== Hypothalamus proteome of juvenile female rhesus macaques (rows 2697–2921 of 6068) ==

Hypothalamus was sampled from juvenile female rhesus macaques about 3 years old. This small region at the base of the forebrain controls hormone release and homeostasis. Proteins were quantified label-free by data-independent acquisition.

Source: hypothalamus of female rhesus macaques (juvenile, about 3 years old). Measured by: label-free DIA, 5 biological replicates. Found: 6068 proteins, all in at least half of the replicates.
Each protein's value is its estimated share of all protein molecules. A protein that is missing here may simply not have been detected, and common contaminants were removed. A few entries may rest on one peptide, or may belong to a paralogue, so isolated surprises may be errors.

rank	id	description	share (ppm)	found in
2697	KPNA1	Importin subunit alpha	14	5/5
2698	FBXO6	F-box only protein 6	14	5/5
2699	A0A1D5RCD0		14	4/5
2700	SLC39A3	DIRAS family GTPase 1	14	5/5
2701	CAMSAP3	Calmodulin-regulated spectrin-associated protein 3 isoform 2	14	5/5
2702	GCDH	Glutaryl-CoA dehydrogenase, mitochondrial	14	5/5
2703	COA1	Cytochrome c oxidase assembly factor 1	14	5/5
2704	H9FPV3		14	5/5
2705	TNPO3	Transportin-3	14	5/5
2706	A0A1D5R894		14	3/5
2707	EDNRB	Endothelin receptor type B	14	5/5
2708	GAS7	Growth arrest-specific protein 7	14	5/5
2709	CAMK4	Calcium/calmodulin-dependent protein kinase type IV	14	5/5
2710	CYLD	Ubiquitin carboxyl-terminal hydrolase CYLD	14	5/5
2711	CARM1	Histone-arginine methyltransferase CARM1	14	5/5
2712	LOC705001	glycerol kinase	14	5/5
2713	FAM160B1	Protein FAM160B1 isoform a	14	5/5
2714	AKT1	RAC-alpha serine/threonine-protein kinase	14	5/5
2715	FUBP3	Far upstream element-binding protein 3	14	5/5
2716	PDK3	Protein-serine/threonine kinase	14	5/5
2717	EIF2B3	Translation initiation factor eIF2B subunit gamma	14	5/5
2718	EGK_10202	Coiled-coil and C2 domain-containing protein 1A	14	4/5
2719	AASS	Alpha-aminoadipic semialdehyde synthase, mitochondrial	14	5/5
2720	A0A1D5QCX5		14	5/5
2721	MARK2	Serine/threonine-protein kinase MARK2	14	5/5
2722	MCEE	Methylmalonyl-CoA epimerase, mitochondrial	14	5/5
2723	VWF	von Willebrand factor	14	5/5
2724	COQ3	Ubiquinone biosynthesis O-methyltransferase, mitochondrial	14	5/5
2725	VPS13C	Vacuolar protein sorting 13 homolog C	14	5/5
2726	GBE1	1,4-alpha-glucan-branching enzyme	14	5/5
2727	LYRM4	LYR motif-containing protein 4 isoform 1	14	5/5
2728	EIF2S2	Eukaryotic translation initiation factor 2 subunit 2	13	5/5
2729	STRN	Striatin	13	5/5
2730	MYL1	Myosin light chain 1/3, skeletal muscle isoform	13	5/5
2731	F7G9T2		13	5/5
2732	A0A1D5QAX0		13	5/5
2733	RUNDC3B	RUN domain-containing protein 3B	13	5/5
2734	VKORC1L1	vitamin-K-epoxide reductase (warfarin-sensitive)	13	5/5
2735	A0A1D5RGJ9		13	5/5
2736	TRAPPC5	Trafficking protein particle complex subunit 5	13	5/5
2737	EIF4A3	Eukaryotic initiation factor 4A-III	13	5/5
2738	EGK_10932	C2 domain-containing protein	13	5/5
2739	SCG5	Neuroendocrine protein 7B2	13	5/5
2740	SRGAP1	SLIT-ROBO Rho GTPase-activating protein 1	13	5/5
2741	F7FG46	Thioredoxin domain-containing protein 12	13	5/5
2742	ALG13	UDP-N-acetylglucosamine transferase subunit ALG13	13	5/5
2743	F6U3G9		13	5/5
2744	GNG10	Guanine nucleotide-binding protein subunit gamma	13	5/5
2745	CC2D1A	Coiled-coil and C2 domain-containing protein 1A	13	5/5
2746	F6WLV7		13	5/5
2747	DARS2	Aspartate--tRNA ligase, mitochondrial	13	5/5
2748	A0A1D5QFQ1		13	5/5
2749	UBL5	Ubiquitin-like protein 5	13	5/5
2750	A0A1D5Q2U9		13	5/5
2751	SNX4	Sorting nexin-4	13	5/5
2752	SIRT5	NAD-dependent protein deacylase sirtuin-5, mitochondrial	13	5/5
2753	PTP4A1	protein-tyrosine-phosphatase	13	5/5
2754	A0A1D5R5U6		13	5/5
2755	RAB27B	small monomeric GTPase	13	5/5
2756	OGN	Mimecan	13	5/5
2757	H9FSM7		13	5/5
2758	UBE3A	Ubiquitin-protein ligase E3A	13	5/5
2759	FAM177A1	Family with sequence similarity 177 member A1	13	5/5
2760	C2orf72	Uncharacterized protein C2orf72	13	5/5
2761	EGK_18995	Armadillo repeat-containing protein 1	13	5/5
2762	RBM22	Pre-mRNA-splicing factor RBM22	13	5/5
2763	CDC42BPA	Serine/threonine-protein kinase MRCK alpha	13	5/5
2764	F6QYY5		13	5/5
2765	CBARP	CACN subunit beta associated regulatory protein	13	4/5
2766	ECPAS	Proteasome adapter and scaffold protein ECM29	13	5/5
2767	F7ALX8		13	5/5
2768	APOOL	MICOS complex subunit	13	5/5
2769	CA5B	Carbonic anhydrase	13	3/5
2770	CRYZL1	Quinone oxidoreductase-like protein 1	13	5/5
2771	PALM2AKAP2	PALM2 and AKAP2 fusion	13	5/5
2772	TIMM22	Mitochondrial import inner membrane translocase subunit TIM22	13	5/5
2773	CCDC92	Coiled-coil domain containing 92	13	5/5
2774	RTN4IP1	NAD(P)H oxidoreductase RTN4IP1, mitochondrial	13	5/5
2775	ABCB7	Iron-sulfur clusters transporter ABCB7, mitochondrial	13	5/5
2776	GGACT	Gamma-glutamylaminecyclotransferase	13	5/5
2777	VPS24	Charged multivesicular body protein 3 isoform 1	13	5/5
2778	CCAR2	Cell cycle and apoptosis regulator 2	13	5/5
2779	A0A1D5QFG0		13	5/5
2780	PTCD2	Pentatricopeptide repeat-containing protein 2, mitochondrial	13	5/5
2781	F6T360		13	5/5
2782	EGK_03985	Transmembrane protein 43	13	5/5
2783	SH3GLB1	Endophilin-B1	13	5/5
2784	F6XP18		13	5/5
2785	EXOC5	Exocyst complex component 5	13	5/5
2786	SYT12	Synaptotagmin-12	13	4/5
2787	CLPB	Mitochondrial disaggregase	13	5/5
2788	CNR1	Cannabinoid receptor 1	13	4/5
2789	CTPS2	CTP synthase	13	5/5
2790	NOS1	Nitric oxide synthase	13	5/5
2791	SHISA7	Shisa family member 7	13	4/5
2792	DCAKD	Dephospho-CoA kinase domain-containing protein	13	5/5
2793	RAB24	Ras-related protein Rab-24	13	5/5
2794	RCAN1	Calcipressin-1	13	4/5
2795	WDR54	WD repeat domain 54	13	5/5
2796	RUSF1	RUS family member 1	13	5/5
2797	A0A1D5Q7D1		13	5/5
2798	TRIM9	E3 ubiquitin-protein ligase TRIM9	13	5/5
2799	EGK_15253	Monofunctional C1-tetrahydrofolate synthase, mitochondrial	13	5/5
2800	EGK_03092	Phosphomannomutase	13	5/5
2801	LPCAT4	Lysophosphatidylcholine acyltransferase 4	13	5/5
2802	A0A1D5QZ54	CCHC-type domain-containing protein	13	3/5
2803	RABGAP1L	Rab GTPase-activating protein 1-like	13	5/5
2804	A0A1D5RCT4		13	5/5
2805	ARHGAP36	Rho GTPase activating protein 36	13	5/5
2806	EGK_18884	Ankyrin-1	13	5/5
2807	NUBP1	Cytosolic Fe-S cluster assembly factor NUBP1	13	5/5
2808	MRPL17	Large ribosomal subunit protein bL17m	13	5/5
2809	VTI1B	Vesicle transport through interaction with t-SNAREs 1B	13	5/5
2810	A0A1D5QED4		13	5/5
2811	ENOSF1	Mitochondrial enolase superfamily member 1	13	5/5
2812	NAA35	N-alpha-acetyltransferase 35, NatC auxiliary subunit	13	5/5
2813	GATSL2	Cytosolic arginine sensor for mTORC1 subunit 2	13	5/5
2814	TRAF3	TNF receptor-associated factor	13	5/5
2815	F6QCX2		13	5/5
2816	SRGAP3	SLIT-ROBO Rho GTPase activating protein 3	13	5/5
2817	CHMP7	Charged multivesicular body protein 7	13	5/5
2818	EGK_03017	CRIB domain-containing protein	13	5/5
2819	SEMA4D	Semaphorin-4D	13	5/5
2820	TMEM201	Solute carrier family 25 member 33	13	5/5
2821	CHMP2B	Charged multivesicular body protein 2B	13	5/5
2822	NF1	Neurofibromin	13	5/5
2823	RNASE1	pancreatic ribonuclease	13	5/5
2824	G7NSK0		13	5/5
2825	CRELD1	protein disulfide-isomerase	13	5/5
2826	EGK_00864	Hyaluronan/mRNA-binding protein domain-containing protein	13	5/5
2827	SQOR	Sulfide:quinone oxidoreductase, mitochondrial	13	5/5
2828	VPS52	Vacuolar protein sorting-associated protein 52 homolog	13	5/5
2829	CSNK1E	non-specific serine/threonine protein kinase	13	5/5
2830	BCS1L	Mitochondrial chaperone BCS1	13	5/5
2831	BANF1	Barrier-to-autointegration factor	13	5/5
2832	F6TS77		13	5/5
2833	A0A1D5RAS0		13	5/5
2834	WDFY1	WD repeat and FYVE domain-containing protein 1	13	5/5
2835	PYGL	Alpha-1,4 glucan phosphorylase	13	5/5
2836	ESYT2	Extended synaptotagmin-2	13	5/5
2837	GM2A	Ganglioside GM2 activator	13	5/5
2838	A0A1D5Q4Q7		13	4/5
2839	NECAB1	N-terminal EF-hand calcium-binding protein 1	13	5/5
2840	FLNB	Filamin B	13	5/5
2841	A0A1D5R2G8		13	5/5
2842	SLC25A18	Mitochondrial glutamate carrier 2	12	5/5
2843	EGK_10803	Rho GTPase-activating protein 35	12	5/5
2844	LIMCH1	LIM and calponin homology domains 1	12	5/5
2845	SWAP70	Switch-associated protein 70	12	5/5
2846	UAP1	UDP-N-acetylhexosamine pyrophosphorylase	12	5/5
2847	EGK_17013	Rho guanine nucleotide exchange factor 37	12	5/5
2848	EGK_00034	Huntingtin	12	5/5
2849	DBT	Dihydrolipoamide acetyltransferase component of pyruvate dehydrogenase complex	12	5/5
2850	SRC	Tyrosine-protein kinase	12	5/5
2851	SYMPK	Symplekin	12	4/5
2852	LUC7L2	RNA-binding protein Luc7-like	12	5/5
2853	AP3B1	AP-3 complex subunit beta	12	5/5
2854	XPOT	Exportin-T	12	5/5
2855	SNX30	Sorting nexin-30	12	5/5
2856	SYNM	Synemin	12	5/5
2857	SLC16A7	Monocarboxylate transporter 2	12	5/5
2858	SNX11	Sorting nexin-11	12	5/5
2859	STARD10	StAR related lipid transfer domain containing 10	12	5/5
2860	A0A1D5QH61		12	5/5
2861	IMPDH2	Inosine-5'-monophosphate dehydrogenase	12	5/5
2862	SLC25A24	Mitochondrial adenyl nucleotide antiporter SLC25A24	12	5/5
2863	NECTIN1	Nectin-1	12	5/5
2864	ITM2C	Integral membrane protein 2	12	5/5
2865	GFPT1	Glutamine--fructose-6-phosphate aminotransferase [isomerizing] 1	12	5/5
2866	SNAP29	Synaptosomal-associated protein 29	12	5/5
2867	LSM6	U6 snRNA-associated Sm-like protein LSm6	12	5/5
2868	A0A1D5RAG9		12	4/5
2869	SARNP	SAP domain-containing ribonucleoprotein	12	5/5
2870	MAPK8IP3	C-Jun-amino-terminal kinase-interacting protein 3	12	5/5
2871	SMPD3	Sphingomyelin phosphodiesterase 3	12	4/5
2872	A0A1D5QM63		12	5/5
2873	SERPINB8	Serpin B8 isoform a	12	5/5
2874	F6RUX2		12	3/5
2875	LZTS3	Leucine zipper tumor suppressor family member 3	12	5/5
2876	EGK_18609	Uridine diphosphate glucose pyrophosphatase NUDT14	12	5/5
2877	BOK	Bcl-2-related ovarian killer protein	12	4/5
2878	F7E2P3		12	4/5
2879	MLF2	Myeloid leukemia factor 2	12	5/5
2880	STRBP	Spermatid perinuclear RNA-binding protein	12	5/5
2881	PLSCR4	Phospholipid scramblase	12	5/5
2882	MCU	Calcium uniporter protein	12	4/5
2883	P2RX7	P2X purinoceptor	12	5/5
2884	ACSS2	Acetyl-coenzyme A synthetase, cytoplasmic	12	5/5
2885	H9FRH3		12	5/5
2886	C1orf163	Cytochrome c oxidase assembly factor 7	12	5/5
2887	ACSL1	Long-chain-fatty-acid--CoA ligase	12	5/5
2888	NCOA5	Nuclear receptor coactivator 5	12	4/5
2889	PTGES3L	Alanyl-tRNA editing protein Aarsd1	12	5/5
2890	TTC7B	Tetratricopeptide repeat protein 7B	12	5/5
2891	MRPS23	Small ribosomal subunit protein mS23	12	5/5
2892	CRABP1	Cellular retinoic acid binding protein 1	12	5/5
2893	CMC1	COX assembly mitochondrial protein	12	4/5
2894	G7N8I5		12	5/5
2895	TTYH2	Protein tweety homolog	12	5/5
2896	MFSD6	Major facilitator superfamily domain-containing protein 6	12	4/5
2897	I2CXM5		12	5/5
2898	NCK2	Cytoplasmic protein	12	5/5
2899	PTPRE	Receptor-type tyrosine-protein phosphatase	12	5/5
2900	A0A1D5R084		12	5/5
2901	F6QES9		12	5/5
2902	CSK	Tyrosine-protein kinase	12	5/5
2903	HCRT	Orexin	12	5/5
2904	PPP1R9A	Protein phosphatase 1 regulatory subunit 9A	12	5/5
2905	UBA2	SUMO-activating enzyme subunit 2	12	5/5
2906	NISCH	Nischarin	12	5/5
2907	ZFYVE21	Zinc finger FYVE-type containing 21	12	5/5
2908	PECR	Peroxisomal trans-2-enoyl-CoA reductase	12	5/5
2909	TNIK	non-specific serine/threonine protein kinase	12	5/5
2910	F6W1Y8		12	5/5
2911	FAM115A	Protein FAM115A isoform 1	12	5/5
2912	G7NC63		12	4/5
2913	PGM3	Phosphoacetylglucosamine mutase	12	5/5
2914	A0A1D5QHJ0		12	5/5
2915	PTEN	Phosphatidylinositol 3,4,5-trisphosphate 3-phosphatase and dual-specificity protein phosphatase PTEN	12	5/5
2916	NCLN	Nicalin	12	5/5
2917	C1H1orf198	Chromosome 1 C1orf198 homolog	12	5/5
2918	DDHD2	DDHD domain containing 2	12	5/5
2919	GMDS	GDP-mannose 4,6 dehydratase	12	5/5
2920	MRPL39	Large ribosomal subunit protein mL39	12	4/5
2921	A0A1D5R7L4		12	5/5